# Protein content of human femoral artery tissue from control donors (1 to 331 of 3650)

These are whole femoral artery samples from people without disease, the control group in a study of restenosis after stenting in patients with metabolic syndrome. Restenosis is the renarrowing of a vessel after treatment, driven largely by smooth muscle cell growth and wall remodelling. The tissue was ground and lysed as a whole, so the wall layers and any blood left in the vessel contribute together.

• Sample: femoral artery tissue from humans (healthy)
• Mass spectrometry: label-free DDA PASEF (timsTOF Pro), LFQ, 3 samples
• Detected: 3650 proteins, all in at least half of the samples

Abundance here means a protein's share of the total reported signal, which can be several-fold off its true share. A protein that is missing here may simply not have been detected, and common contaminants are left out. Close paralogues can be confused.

Gene,Amount (%)
ACTA2,3.6
ALB,3.3
TAGLN,2.4
IGKC,1.8
ACTG1,1.8
HBA1,1.6
ACTC1,1.6
IGHG1,1.4
HBB,1.4
CNN1,1.1
VIM,1.1
TPM1,0.94
FLNA,0.94
HSPB1,0.89
IGLC2/IGLC3/IGLC6,0.89
CSRP1,0.75
SERPINA1,0.73
GAPDH,0.66
IGHG3,0.57
FHL1,0.56
FGG,0.56
MYH11,0.55
MYL9,0.53
H4C1,0.5
ACTN1,0.5
MYL6,0.49
APOA1,0.45
FGB,0.44
IGHM,0.44
CRIP1,0.4
FGA,0.4
VTN,0.39
H3-7,0.38
SERPINA3,0.38
PPIA,0.37
GSN,0.36
VCL,0.36
DES,0.36
PFN1,0.36
POSTN,0.36
H2AZ2/H2AZ1,0.36
ANXA2/ANXA2P2,0.34
HPX,0.34
LPP,0.33
TUBA1B,0.33
COL6A1,0.33
CFL1,0.33
FN1,0.33
YWHAE,0.32
PALLD,0.31
HP,0.31
EFEMP1,0.31
COL1A1,0.31
BGN,0.3
LGALS1,0.3
C3,0.3
TAGLN2,0.3
CRIP2,0.3
AOC3,0.29
CAVIN1,0.29
IGHG2,0.28
ENO1,0.28
ACTN4,0.28
CLU,0.28
DSTN,0.27
TF,0.27
TUBB2B,0.27
ANXA5,0.27
GSTP1,0.27
RPS27A/UBA52/UBB/…,0.26
COL6A2,0.26
MYH10,0.26
PRELP,0.26
TPI1,0.25
COL6A3,0.25
VCAN,0.25
H2BC13/H2BC14/H2BC15/…,0.25
S100A6,0.24
S100A4,0.24
TUBB,0.24
CALD1,0.24
ANXA1,0.23
COL1A2,0.23
IGLL5/IGLC1,0.23
LUM,0.23
ADH1B,0.23
PDLIM7,0.23
NOP58,0.22
PEBP1,0.21
APCS,0.21
TTR,0.2
IGHA1,0.2
MFGE8,0.2
CALM3/CALM2/CALM1,0.19
FBN1,0.19
SOD1,0.19
HINT1,0.19
COL14A1,0.19
APOH,0.18
LAMA5,0.18
MYLK,0.18
EEF1A1/EEF1A1P5,0.18
TPM3,0.18
PKM,0.18
HSPA1B/HSPA1A,0.18
APOC1,0.18
HSPA8,0.18
PRDX5,0.17
FBLN5,0.17
WHAMM,0.17
TLN1,0.17
YWHAZ,0.17
A2M,0.17
LMNA,0.17
CRYAB,0.16
TUBB4B,0.16
PGK1,0.16
SOD3,0.16
APOE,0.16
GFPT1,0.16
DCN,0.16
TGFBI,0.16
DPYSL3,0.16
HECTD3,0.16
WDR1,0.16
IGHG4,0.16
PGAM1,0.15
C7,0.15
MIF,0.15
C9,0.14
TNC,0.14
GSS,0.14
ANXA6,0.14
APOB,0.14
OGN,0.14
AHNAK,0.14
ESD,0.14
CAV1,0.14
C1QC,0.14
ARHGDIA,0.14
PDLIM3,0.14
PGM5,0.14
CAP1,0.14
HSPB6,0.14
TUBA1A/TUBA3D/TUBA3C/…,0.14
SH3BGRL,0.13
ALDOC,0.13
CTSD,0.13
GMFB,0.13
PRDX6,0.13
S100A10,0.13
LDHA,0.13
AMBP,0.13
MFAP4,0.13
ADIRF,0.13
MYH9,0.13
HSPG2,0.12
COL3A1,0.12
MACF1,0.12
CYB5R3,0.12
HBD,0.12
IGKV4-1,0.12
MSN,0.12
HSPA6/HSPA7,0.12
PARK7,0.12
TUBB8,0.12
ALDOA,0.12
ITIH1,0.12
ITGB1,0.11
NME4,0.11
IGKV3-20,0.11
COL4A1,0.11
SERPINC1,0.11
EHD2,0.11
CLIP1,0.11
PRDX1,0.11
AQP1,0.11
C1QB,0.11
FBLN1,0.11
CKB,0.11
CSTB,0.1
IGKV2-29,0.1
PRDX2,0.1
C4A,0.1
ATP5F1B,0.1
KAT2A,0.1
LMOD1,0.1
ILK,0.1
IGHV3-74,0.097
APOA2,0.097
CFH,0.097
PLG,0.096
HSP90AB1,0.095
SORBS1,0.094
ADH5,0.094
PLS3,0.093
FLNC,0.093
TMEM63A,0.093
FERMT2,0.092
SORBS2,0.092
KLKB1,0.091
HSPA5,0.091
LASP1,0.09
GC,0.09
SAA1,0.09
HUWE1,0.088
LDHB,0.088
KNG1,0.088
APOC3,0.088
IGHA2,0.088
ASL,0.087
DUSP3,0.087
COL18A1,0.087
AKAP12,0.086
CD9,0.085
GPX3,0.085
GNG12,0.084
SERPING1,0.084
COL4A2,0.084
FBLN2,0.084
TNS1,0.084
PON1,0.084
MDH1,0.083
CD81,0.083
CFB,0.083
RSU1,0.082
UQCRC1,0.082
CSRP2,0.082
RABGGTA,0.081
TGM2,0.081
PYGB,0.08
LYZ,0.08
C4BPA,0.079
APOD,0.078
FTL,0.078
TXN,0.078
RRAS,0.078
SPATA4,0.077
RAP1B/RAP1BL,0.077
LBP,0.077
PREB,0.077
AEBP1,0.077
AHSG,0.077
YWHAQ,0.076
ITIH2,0.076
ANXA4,0.076
CP,0.076
PARVA,0.074
UBR4,0.074
LIMS2,0.074
FRY,0.073
F2,0.073
TES,0.073
S100A11,0.073
DOCK1,0.073
C1QA,0.073
SLC25A6,0.072
ACTBL2,0.072
LMCD1,0.072
CALR,0.071
SOD2,0.071
RTN4,0.07
RIGI,0.07
FTO,0.07
FABP3,0.07
FASN,0.069
SAA4,0.068
TKT,0.068
MGST3,0.068
TPM4,0.067
MCAM,0.067
MYL12A/MYL12B,0.066
GPI,0.066
ALDH1B1,0.066
PDLIM1,0.066
FBLIM1,0.066
SYVN1,0.066
ZYX,0.066
CKAP5,0.065
P4HB,0.064
FKBP1A,0.064
ACTG2,0.064
H2BC21/H2BC3/H2BC17/…,0.064
CNN3,0.064
RAC1/RAC3,0.063
SERPINF1,0.063
YWHAG,0.063
CISD2,0.062
GNB1,0.062
CORO1C,0.062
SMTN,0.061
TGFB1I1,0.061
PDIA3,0.061
RAB4B,0.06
DYNLL1,0.06
CLIC1,0.06
CD5L,0.06
THBS1,0.06
IGHV4-34/IGHV4-30-4/IGHV4-61/…,0.06
GNAI2,0.06
DPYSL2,0.059
QNG1,0.059
TPP2,0.059
FERRY3,0.059
CBR1,0.058
BANF1,0.058
CRLF3,0.058
HNRNPA2B1,0.057
CD59,0.057
CRP,0.057
ACAN,0.057
COL12A1,0.057
XRCC5,0.056
ARPC4,0.056
CLIC4,0.055
A1BG,0.055
RAB1B,0.055
SYNPO2,0.055
UBA1,0.055
IGHV3-30-5/IGHV3-30,0.055
DBI,0.055
SNCG,0.055
VAT1,0.055
ARF4,0.054
FABP4,0.054
CAVIN3,0.054
RHOC,0.054
ARPC2,0.053
ALDH1A1,0.053
ANXA11,0.053
BARGIN/SH3BP1,0.053

Smooth muscle contractile proteins rank highest, including smooth muscle actin, transgelin, calponin-1, myosin-11 and regulatory myosin light chain, alongside vimentin and filamin-A. Blood proteins such as albumin, immunoglobulins, haemoglobin, fibrinogen and alpha-1-antitrypsin are also very abundant, reflecting blood retained in the vessel and plasma proteins held in the wall. The cardiac actin entry likely includes peptides shared with smooth muscle actin.